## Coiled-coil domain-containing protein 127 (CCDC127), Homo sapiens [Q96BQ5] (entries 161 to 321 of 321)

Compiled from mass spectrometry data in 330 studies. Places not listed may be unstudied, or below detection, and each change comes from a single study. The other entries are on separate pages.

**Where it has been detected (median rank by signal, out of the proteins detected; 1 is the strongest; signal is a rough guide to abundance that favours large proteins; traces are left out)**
* A549-hACE2 cells: rank 4300 of 6700 (1 study)
* MDA-MB-468 cells: rank 5400 of 11000 (1 study)
* HT-29 cells: rank 4500 of 7500 (5 studies, 2200 to 5500)
* bone marrow mesenchymal stromal cells: rank 4000 of 5800 (1 study)
* TT cells: rank 4700 of 8100 (1 study)
* RD cells: rank 4600 of 7700 (2 studies, 3200 to 6100)
* H460 cells: rank 4200 of 6500 (1 study)
* induced pluripotent stem cells: rank 4600 of 7800 (5 studies, 4200 to 5500)
* neural stem cells: rank 4800 of 8400 (2 studies, 4200 to 5400)
* Flp-In 293 cells: rank 4600 of 7700 (1 study)
* A549-hACE2 cells (Homo sapiens with Severe acute respiratory syndrome coronavirus 2): rank 4300 of 6700 (1 study)
* LNCaP AI cells: rank 4400 of 6700 (1 study)
* 22Rv1 cells: rank 4600 of 7300 (1 study)
* glioblastoma cells: rank 5000 of 8700 (2 studies, 3500 to 6500)
* KYSE-270 cells: rank 4800 of 8300 (1 study)
* Calu-3 cells: rank 4600 of 7400 (1 study)
* cancer cell lines: rank 4600 of 7300 (1 study)
* blood outgrowth endothelial cells: rank 4900 of 8300 (1 study)
* MM.1S cells: rank 4400 of 6800 (3 studies, 2500 to 5200)
* HMy2.C1R cells: rank 4700 of 7700 (1 study)
* MCF7 cells: rank 4700 of 7800 (6 studies, 3800 to 5900)
* medulloblastoma: rank 4900 of 8200 (1 study)
* PSN1 cells: rank 5100 of 8900 (1 study)
* NCI-H1975 cells: rank 4800 of 7900 (1 study)
* LM2 cells: rank 4500 of 7100 (1 study)
* leukemic stem/progenitor cells: rank 4800 of 7800 (1 study)
* medulloblastoma tumor: rank 4900 of 8300 (1 study)
* embryoid bodies: rank 5300 of 9500 (1 study)
* iPSC-derived endothelial cells: rank 4500 of 6700 (1 study)
* Flp-In T-REx 293 cells: rank 5000 of 8300 (1 study)
* LS180 cells: rank 5700 of 11000 (1 study)
* HEK293 cells: rank 4800 of 7700 (13 studies, middle half 3500 to 5300)
* NCI-H929 cells: rank 5100 of 8500 (1 study)
* hepatic stellate cells: rank 4400 of 6400 (1 study)
* Huh7 cells: rank 4800 of 7400 (3 studies, 4200 to 7400)
* HEK293T cells: rank 5100 of 8500 (3 studies, 4500 to 6200)
* iPSC-derived neuronal cells: rank 4900 of 7600 (1 study)
* iPSC-derived astrocytes (Homo sapiens with JC polyomavirus): rank 4900 of 7600 (1 study)
* AsPC-1 cells: rank 4600 of 6700 (1 study)
* Calu-3 cells (Homo sapiens with Severe acute respiratory syndrome coronavirus 2): rank 4900 of 7400 (1 study)
* HCT116 cells: rank 4900 of 7300 (6 studies, 3200 to 6800)
* SK-MEL-28 cells: rank 6000 of 11000 (1 study)
* PANC-1 cells: rank 5100 of 7800 (1 study)
* GSC456 glioblastoma stem cells: rank 4800 of 7000 (1 study)
* Caco-2 cells: rank 5100 of 7400 (1 study)
* HUVEC: rank 5500 of 8500 (3 studies, 4000 to 5700)
* liver endothelial cells: rank 5500 of 8400 (1 study)
* cultured cancer cells: rank 5500 of 8300 (1 study)
* embryonic stem cells: rank 5500 of 8400 (2 studies, 4700 to 6200)
* cardiac endothelial cells: rank 5500 of 8400 (1 study)
* trophectoderm-like cells: rank 5600 of 8600 (1 study)
* HEK293 Flp-In cells: rank 5600 of 8400 (1 study)
* lung endothelial cells: rank 5600 of 8500 (1 study)
* hippocampal graft (Homo sapiens with Mus musculus): rank 5300 of 7600 (1 study)
* OPM-2 cells: rank 5500 of 8100 (1 study)
* MAST109 cells: rank 5700 of 8700 (1 study)
* aortic endothelial cells: rank 5700 of 8600 (1 study)
* SH-SY5Y cells: rank 6000 of 9400 (5 studies, 4600 to 6500)
* kidney endothelial cells: rank 5700 of 8500 (1 study)
* U2OS cells: rank 5900 of 8700 (3 studies, 2800 to 6000)
* endothelial colony forming cells: rank 5800 of 8300 (1 study)
* KCNR cells: rank 5900 of 8700 (1 study)
* kidney tubular epithelial cells: rank 6200 of 9200 (1 study)
* HAP1 cells: rank 6100 of 9000 (2 studies, 5900 to 6400)
* prostate cancer cells: rank 6600 of 9600 (1 study)
* 1321N1 cells: rank 7400 of 11000 (1 study)

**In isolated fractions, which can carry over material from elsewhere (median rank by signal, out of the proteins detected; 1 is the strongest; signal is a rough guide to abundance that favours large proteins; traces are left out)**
* NCI-H358 tumoroids, extracellular matrix extract: rank 370 of 2500 (1 study)
* K562 cells, mitochondria: rank 790 of 3100 (1 study)
* HEK293 cells, mitochondria: rank 1200 of 7000 (2 studies, 540 to 1800)

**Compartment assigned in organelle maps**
* mitochondrion: U2OS cells, NCI-H1568 cells, NCI-H1975 cells, NCI-H2009 cells, NCI-H727 cells, Flp-In 293 cells, MRC-5 cells, fibroblasts, liver, HEK293 cells, SGBS adipocytes, iNeurons

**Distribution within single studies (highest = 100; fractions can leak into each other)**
* biliary tract cancer cell lines 100, thyroid cancer cells 95, kidney cancer cell lines 85, pleura cancer cell lines 82, down to haematopoietic and lymphoid cancer cell lines 48
* HCC1419 cells 100, MDA-MB-157 cells 83, T47D cells 82, HCC38 cells 72, down to SUM149PT cells 56
* TMD5 cells 100, COG-LL-394h cells 100, COG-LL-355h cells 93, MOLT-14 cells 90, down to REH cells 43
* SNU-182 cells 100, SNU-387 cells 66, HepG2 cells 48, PLC/PRF/5 cells 40, down to Huh7 cells 4
* fractions of MDA-MB-231 cells: blebbisomes 100, motile vesicles 99, large extracellular vesicles 53, small extracellular vesicles 2

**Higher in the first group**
* ITM2B knockdown vs control [migrasomes purified from human 786-O renal carcinoma cells]: 2.6-fold (n=3)
* HIV-1 and SARS-CoV-2 co-infection vs mock [primary human brain astrocytes cultured from healthy cortical tissue]: 1.3-fold (n=3)
* adipogenic differentiation (14 days) vs undifferentiated [human bone marrow-derived mesenchymal stromal cells expanded in culture]: 3.3-fold (n=5)
* 14 days of differentiation (PBS) vs undifferentiated [human neural stem cells differentiated in culture for 14 days vs human neural stem cells in culture]: 1.7-fold (n=3)
* rosiglitazone vs solvent control [adipocytes differentiated in culture from stromal vascular fraction cells of human subcutaneous adipose tissue]: 8.3-fold (n=7)
* YRDC knockdown vs control knockdown, both in high threonine medium [human GSC456 glioblastoma stem cells]: 2.1-fold (n=4)
* YME1L siRNA vs control siRNA, in wild type [mitochondria isolated from human HEK293 cells]: 1.6-fold (n=3)
* chronic heat stress 39 °C for 1 day vs 37 °C, wild type [human HEK293T cells]: 1.6-fold (n=3)
* chronic heat stress 39 °C for 4 days vs 37 °C, wild type [human HEK293T cells]: 1.9-fold (n=3)
* narciclasine (24 h) vs DMSO [human HMC3 microglial cells]: 1.6-fold (n=3)
* Torin2 (24 h) vs DMSO [human HMC3 microglial cells]: 1.8-fold (n=3)
* serum starvation (0.01% FBS, 1 day) vs complete medium [proliferative early-passage human IMR90 lung fibroblasts]: 1.6-fold (n=3)
* Ngn2-induced neurons (18 days) vs hiPSCs [human hiPSC-derived Ngn2-induced neurons vs human hiPSCs]: 3.8-fold (n=2)
* day 7 of neuronal induction vs undifferentiated iPSCs [human iPSC-derived cells carrying doxycycline-inducible NGN2, cultured feeder-free]: 2.7-fold (n=3)
* day 14 of neuronal induction vs undifferentiated iPSCs [human iPSC-derived cells carrying doxycycline-inducible NGN2, cultured feeder-free]: 3.2-fold (n=3)
* day 7 of neuronal differentiation vs undifferentiated iPSCs [human KOLF2.1J iPSCs differentiated into neurons in culture]: 3.3-fold (n=5)
* day 10 of neuronal differentiation vs undifferentiated iPSCs [human KOLF2.1J iPSCs differentiated into neurons in culture]: 3.5-fold (n=5)
* day 14 of neuronal differentiation vs undifferentiated iPSCs [human KOLF2.1J iPSCs differentiated into neurons in culture]: 4.8-fold (n=5)
* day 21 of neuronal differentiation vs undifferentiated iPSCs [human KOLF2.1J iPSCs differentiated into neurons in culture]: 4.3-fold (n=5)
* day 28 of neuronal differentiation vs undifferentiated iPSCs [human KOLF2.1J iPSCs differentiated into neurons in culture]: 4-fold (n=5)
* day 7 of differentiation vs day 0 iPSCs [human Ff-I01 iPSCs differentiated into hepatocyte-like cells in 2D culture]: 1.5-fold (n=3)
* day 9 of differentiation vs day 0 iPSCs [human Ff-I01 iPSCs differentiated into hepatocyte-like cells in 2D culture]: 1.6-fold (n=3)
* day 11 of differentiation vs day 0 iPSCs [human Ff-I01 iPSCs differentiated into hepatocyte-like cells in 2D culture]: 1.4-fold (n=3)
* day 13 of differentiation vs day 0 iPSCs [human Ff-I01 iPSCs differentiated into hepatocyte-like cells in 2D culture]: 1.4-fold (n=3); this study has 2 more such comparisons
* differentiation day 1 (24 h) vs proliferating myoblasts (day -1) [immortalized human KM155C25 skeletal muscle satellite cells]: 1.4-fold (n=3)
* differentiation day 2 (48 h) vs proliferating myoblasts (day -1) [immortalized human KM155C25 skeletal muscle satellite cells]: 1.6-fold (n=3)
* differentiation day 3 (72 h) vs proliferating myoblasts (day -1) [immortalized human KM155C25 skeletal muscle satellite cells]: 1.5-fold (n=3)
* differentiation day 4 (96 h) vs proliferating myoblasts (day -1) [immortalized human KM155C25 skeletal muscle satellite cells]: 1.5-fold (n=3)
* hepatocellular carcinoma tumor vs adjacent non-tumorous liver [immune cell-depleted cell pellets (tumor, hepatocyte and stromal cells) from liver tissue of patients with hepatocellular carcinoma]: 1.7-fold (n=29)
* compound T (48 h) vs DMSO [human LNCaP cells]: 1.5-fold (n=3)
* tamoxifen-resistant (TAMR) cells with 4-hydroxytamoxifen vs parental cells in normal medium [human MCF7 breast cancer cells]: 1.9-fold (n=3)
* palbociclib (7 days) vs DMSO, in serum-containing medium [human MDA-MB-231 breast cancer cells]: 1.4-fold (n=2)
* palbociclib (7 days) vs DMSO, serum-free medium for the last 24 h [human MDA-MB-231 breast cancer cells]: 1.3-fold (n=3)
* crenolanib plus HPI-1 combination vs DMSO control [human MOLM-14 acute myeloid leukemia cells]: 1.4-fold (n=3)
* ALKAL2 with lorlatinib vs ALKAL2 alone, 24 h [human NB1 neuroblastoma cells]: 1.4-fold (n=2)
* RMC-7977 (168 h) vs DMSO [human PANC-1 pancreatic cancer cells]: 2.4-fold (n=3)
* 500 nM brequinar (7 days) vs DMSO [human PaTu-8902 pancreatic cancer cells]: 1.4-fold (n=3)
* 5 uM brequinar (24 h) vs DMSO [human PaTu-8988T pancreatic cancer cells]: 1.4-fold (n=3)
* PC3 prostate cancer cells vs benign RWPE-1 cells, both in MEM [human PC3 prostate cancer cells vs human RWPE-1 benign prostate epithelial cells]: 2.6-fold (n=3)
* day 3 vs day 0 of neuronal induction, 2D culture [human ReNcell neural stem cells differentiated into neurons]: 1.6-fold (n=2)
* day 8 vs day 0 of neuronal induction, 2D culture [human ReNcell neural stem cells differentiated into neurons]: 2.1-fold (n=2)
* day 18 vs day 0 of neuronal induction, 2D culture [human ReNcell neural stem cells differentiated into neurons]: 2.4-fold (n=2)
* day 8 vs day 0 of neuronal induction, 3D culture [human ReNcell neural stem cells differentiated into neurons]: 1.9-fold (n=2)
* day 18 vs day 0 of neuronal induction, 3D culture [human ReNcell neural stem cells differentiated into neurons]: 2.7-fold (n=2)
* heterozygous USP7 knockout vs wild type, differentiated [human SH-SY5Y neuroblastoma cells]: 3.3-fold (n=3)
* retinoic acid in 10% FBS for 6 days vs undifferentiated [human SH-SY5Y neuroblastoma cells]: 2.5-fold (n=3)
* retinoic acid then retinoic acid plus TPA in 10% FBS for 6 days vs undifferentiated [human SH-SY5Y neuroblastoma cells]: 1.9-fold (n=3)
* retinoic acid in 3% FBS for 6 days vs undifferentiated [human SH-SY5Y neuroblastoma cells]: 2.5-fold (n=3)
* retinoic acid then retinoic acid plus TPA in 3% FBS for 6 days vs undifferentiated [human SH-SY5Y neuroblastoma cells]: 2-fold (n=3)
* differentiation for 10 days vs undifferentiated, wild type [human SH-SY5Y neuroblastoma cells]: 2.5-fold (n=3)
* Semliki Forest virus infection vs mock [human THP-1 cells]: 2.4-fold (n=4)
* PMA-differentiated M0 macrophages vs undifferentiated THP-1 monocytes [PMA-differentiated human THP-1 macrophages vs human THP-1 cells]: 2.6-fold (n=3)
* DON vs untreated [human U937 promonocytic cells]: 1.4-fold (n=3)
* DON plus prostratin vs untreated [human U937 promonocytic cells]: 1.5-fold (n=3)
* TBXT-inhibiting DARPin D4 vs control DARPin E3_5, both with non-targeting sgRNA [human UM-Chor1 chordoma cells expressing Cas9]: 1.8-fold (n=3)
* TBXT-inhibiting DARPin D4 vs control DARPin E3_5, both with IGFBP3 knockout [human UM-Chor1 chordoma cells expressing Cas9]: 1.5-fold (n=3)

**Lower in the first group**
* LPS (24 h) vs untreated [differentiated polarized monolayers of human ARPE-19 cells]: 1.4-fold (n=3)
* EBV infection (2 days) vs uninfected [primary B cells isolated from human peripheral blood and cultured]: 1.6-fold (n=3)
* EBV infection (4 days) vs uninfected [primary B cells isolated from human peripheral blood and cultured]: 2.5-fold (n=3)
* EBV infection (7 days) vs uninfected [primary B cells isolated from human peripheral blood and cultured]: 2.4-fold (n=3)
* EBV infection (14 days) vs uninfected [primary B cells isolated from human peripheral blood and cultured]: 2.1-fold (n=3)
* EBV infection (28 days) vs uninfected [primary B cells isolated from human peripheral blood and cultured]: 2-fold (n=3)
* development group (neonates and infants) vs children and adults [brain microvessels isolated from post-mortem human cortex]: 1.7-fold (n=10)
* doxycycline-induced SPG7 E409Q vs uninduced (DMSO) [human HEK cells with inducible His-tagged SPG7]: 2-fold (n=5)
* iPSC 201B7 vs parental dermal fibroblasts [human induced pluripotent stem cells 201B7 vs human dermal fibroblasts HDF1388 in culture]: 1.7-fold (n=3)
* TR-57 (150 nM, 48 h) vs DMSO vehicle [human MDA-MB-231 triple-negative breast cancer cells]: 1.9-fold (n=11)
* signet ring carcinoma cells vs non-cancerous epithelial cells [laser-microdissected cells from formalin-fixed prostate tissue of a patient with signet ring cell carcinoma]: 1.9-fold (n=3)
* 48 h after enzymatic dissociation vs undissociated monolayer [human induced pluripotent stem cell-derived retinal pigment epithelium monolayers]: 1.5-fold (n=3)
* 10 µM TBBPA vs DMSO (8 days) [in vitro differentiated human SGBS adipocytes]: 2.2-fold (n=4)
* 10 µM TCBPA vs DMSO (8 days) [in vitro differentiated human SGBS adipocytes]: 1.9-fold (n=4)

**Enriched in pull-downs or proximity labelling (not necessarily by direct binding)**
* APEX2-ULK1 vs APEX2 alone, both with non-targeting siRNA [APEX2 proximity-labelling streptavidin pull-downs from human HEK293 Flp-In T-REx cells]: quantified only in APEX2-ULK1, control siRNA (n=3)
* FLAG-TOM20 pull-down vs control pull-down [anti-FLAG pull-downs of mitochondria from human HEK293 Flp-In T-REx cells]: 6.3-fold (n=4)
* HA-CCDC127 pull-down vs mock, both in FAM136A knockout cells [anti-HA immunoprecipitates from human HEK293 Flp-In T-REx FAM136A knockout cells grown on glucose]: 36-fold (n=4)
* MIA40-Strep pull-down vs mock control pull-down [Strep pull-downs from human HEK Flp-In T-REx cells expressing MIA40-Strep vs Strep pull-downs from human HEK Flp-In T-REx cells expressing no bait (mock)]: quantified only in MIA40-Strep (n=8)
* TOMM22-FLAG pull-down vs empty vector pull-down [anti-FLAG pull-downs from mitochondria of human HEK293T cells]: quantified only in TOMM22-FLAG (n=4)
* TOMM22-FLAG pull-down vs empty vector pull-down, both after tBu-PhoX crosslinking [anti-FLAG pull-downs from mitochondria of human HEK293T cells]: quantified only in TOMM22-FLAG crosslinked (n=5)
* AFG3L2-His pull-down vs cells without His-tagged bait [anti-His pull-downs from human HEK293T Flp-In T-REx cells after DSP cross-linking and digitonin lysis]: 5.3-fold (n=4)
* AFG3L2 E408Q-His pull-down vs cells without His-tagged bait [anti-His pull-downs from human HEK293T Flp-In T-REx cells after DSP cross-linking and digitonin lysis]: 5.5-fold (n=4)
* E273T envelope pull-down vs control pull-down [anti-FLAG pull-downs from human Huh7 cells expressing FLAG-tagged dengue virus envelope protein]: quantified only in Huh7 E273T (n=3)
* StcE E447D pull-down vs unenriched lysate [StcE E447D mucin pull-downs from human K562 leukemia cell lysate vs human K562 leukemia cell lysate]: 16-fold (n=3)
* Env BioID vs negative control [BioID proximity-labelled proteins from human T-REx HEK293 cells]: 9.9-fold (n=4)
* NS2A BioID vs negative control [BioID proximity-labelled proteins from human T-REx HEK293 cells]: 7.6-fold (n=3)

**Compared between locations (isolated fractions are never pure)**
* density fraction 7 (mitochondria-enriched EVs) vs fraction 4 (endo-lysosomal-enriched EVs) [extracellular vesicles isolated by density gradient from postmortem brain tissue of individuals with Alzheimer's disease]: 4.3-fold higher (n=8)
* membrane/organelle fraction vs cytosol, resting cells [Homo sapiens CD4+ T cells]: 6.2-fold higher (n=3)
* nuclear vs cytoplasmic fraction, mock-infected [Homo sapiens foreskin fibroblasts]: quantified only in Nucleus mock (n=3)
* MoVes vs small EVs [extracellular vesicles from human MDA-MB-231 breast cancer cells]: 47-fold higher (n=3)